## Bacillus subtilis rnpA – Ribonuclease P protein component [P25814]

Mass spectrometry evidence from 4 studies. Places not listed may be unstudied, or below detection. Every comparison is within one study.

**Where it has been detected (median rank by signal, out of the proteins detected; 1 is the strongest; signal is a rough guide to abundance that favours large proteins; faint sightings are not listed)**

  cultured cells: rank 950 of 1800 (3 studies, 760 to 1200)

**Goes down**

  3% ethanol (60 min) vs untreated, in Bacillus subtilis PY79 wild-type cells: 2.6× (n=3)
  3% ethanol (60 min) vs untreated, in stressosome deletion strain, in Bacillus subtilis PY79 cells with clean deletion of rsbRA-rsbS and all other stressosome components: 1.7× (n=3)
  3% ethanol (60 min) vs untreated, in rsbRA/rsbS stop-codon strain, in Bacillus subtilis PY79 cells with stop codons in rsbRA and rsbS and deletion of other stressosome components: 1.6× (n=3)
  ymcA deletion vs wild type, late exponential phase, in Bacillus subtilis 168 cells grown in LB: 1.7× (n=4)
  20 h vs 8 h of biofilm growth, in pellicle biofilm of Bacillus subtilis NCIB 3610: 3.4× (n=3)
  32 h vs 8 h of biofilm growth, in pellicle biofilm of Bacillus subtilis NCIB 3610: 3.6× (n=3)